## Gfm1, Elongation factor G mitochondrial, Mesocricetus auratus

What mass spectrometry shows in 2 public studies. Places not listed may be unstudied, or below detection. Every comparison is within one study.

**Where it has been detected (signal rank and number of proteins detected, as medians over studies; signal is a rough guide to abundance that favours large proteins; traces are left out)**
- BHK-21 cells [rank 290 of 7000 (1 study)]
- inferior colliculus [rank 1600 of 5000 (1 study)]

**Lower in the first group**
- hamster BHK-21 fibroblast cells | 4 °C cold exposure vs 37 °C | 1.3-fold (n=4)